CLA4, Serine/threonine-protein kinase CLA4, Saccharomyces cerevisiae

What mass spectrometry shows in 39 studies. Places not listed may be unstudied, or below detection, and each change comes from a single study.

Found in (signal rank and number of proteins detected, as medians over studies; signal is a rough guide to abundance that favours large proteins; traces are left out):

- cultured cells: #2200 of 3800 (31 studies, middle half 1800 to 2500)

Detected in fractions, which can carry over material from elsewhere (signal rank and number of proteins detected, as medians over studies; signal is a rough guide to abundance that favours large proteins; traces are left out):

- cultured cells, chromatin: #1200 of 4300 (2 studies, 1100 to 1200)

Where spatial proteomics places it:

- cytosol: yeast cells

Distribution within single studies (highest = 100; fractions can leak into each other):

- fractions of cultured cells: crude membranes 100, carbonate-washed membranes 71, whole 57, ER membranes, Rtn1 immunoisolation 29
- fractions of cultured cells: 78,000 g pellet 100, 24,000 g pellet 88, 12,000 g pellet 87, 6,000 g pellet 77, down to cytosol 20

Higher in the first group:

- 2 h recovery vs YPE growth, wild type [Saccharomyces cerevisiae cells]: 1.9x (n=3)
- oleate vs glucose as carbon source [whole cells of Saccharomyces cerevisiae strain BY4741]: 1.9x (n=4)
- 37 °C vs 23 °C in wild type [mitochondria isolated from Saccharomyces cerevisiae YPH499 cells]: 1.6x (n=4)

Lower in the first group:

- tunicamycin (4 h) vs untreated [wild-type Saccharomyces cerevisiae cells grown in SCD medium]: 1.6x (n=4)
- desiccated and rehydrated soluble fraction vs total lysate [clarified lysate of Saccharomyces cerevisiae BY4742 cells from log-phase culture]: 1.6x (n=3)

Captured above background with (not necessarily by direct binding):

- GFP-Sgt1 pull-down vs GFP alone, at 30 °C [anti-GFP pull-downs from Saccharomyces cerevisiae cells expressing GFP or GFP-Sgt1]: 2.1x (n=4)
- Mcm4-GFP pull-down vs untagged control, both with MMS [GFP-trap pull-downs from Saccharomyces cerevisiae W303 cells]: 3x (n=3)

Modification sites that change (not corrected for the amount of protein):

- S284 phosphorylation (P48562): nitrogen starvation vs exponential growth, wild type [Saccharomyces cerevisiae wild-type cells grown in synthetic dextrose complete medium]: 1.9x lower (n=6)
- S288 phosphorylation (P48562): nitrogen starvation vs exponential growth, wild type [Saccharomyces cerevisiae wild-type cells grown in synthetic dextrose complete medium]: 1.5x lower (n=6)
- S29 phosphorylation (P48562): rapamycin for 1 h vs untreated, in npr1 deletion cells [Saccharomyces cerevisiae cells grown in synthetic dextrose complete medium]: 1.9x lower (n=3)
- S301 phosphorylation (P48562): nitrogen starvation vs exponential growth, wild type [Saccharomyces cerevisiae wild-type cells grown in synthetic dextrose complete medium]: 1.6x lower (n=6)
- S308 phosphorylation (P48562): nitrogen starvation vs exponential growth, wild type [Saccharomyces cerevisiae wild-type cells grown in synthetic dextrose complete medium]: 1.7x higher (n=6)
- S311 phosphorylation (P48562): rapamycin for 1 h vs untreated, in npr1 deletion cells [Saccharomyces cerevisiae cells grown in synthetic dextrose complete medium]: 1.5x lower (n=3)
- S351 phosphorylation (P48562): 8 days of starvation vs exponential growth, both untreated [Saccharomyces cerevisiae cells grown in SD medium]: 2.8x lower (n=3)
- S351 phosphorylation (P48562): starvation vs exponential growth [Saccharomyces cerevisiae BY4741 cells]: quantified only in Exponential (n=2)
- S370 phosphorylation (P48562): rim15 deletion vs wild type, both treated with rapamycin for 1 h [Saccharomyces cerevisiae cells grown in synthetic dextrose complete medium]: 2.3x higher (n=3)
- S425 phosphorylation (P48562): 8 days of starvation vs exponential growth, both untreated [Saccharomyces cerevisiae cells grown in SD medium]: quantified only in exponential untreated (n=3)
- S445 phosphorylation (P48562): 8 days of starvation vs exponential growth, both untreated [Saccharomyces cerevisiae cells grown in SD medium]: quantified only in exponential untreated (n=3)
- S445 phosphorylation (P48562): starvation vs exponential growth [Saccharomyces cerevisiae BY4741 cells]: 5.3x lower (n=2)
- S559 phosphorylation (P48562): nitrogen starvation vs exponential growth, wild type [Saccharomyces cerevisiae wild-type cells grown in synthetic dextrose complete medium]: 10x lower (n=6)
- T300 phosphorylation (P48562): nitrogen starvation vs exponential growth, wild type [Saccharomyces cerevisiae wild-type cells grown in synthetic dextrose complete medium]: 1.6x lower (n=6)
- T492 phosphorylation (P48562): nitrogen starvation vs exponential growth, wild type [Saccharomyces cerevisiae wild-type cells grown in synthetic dextrose complete medium]: 2.7x lower (n=6)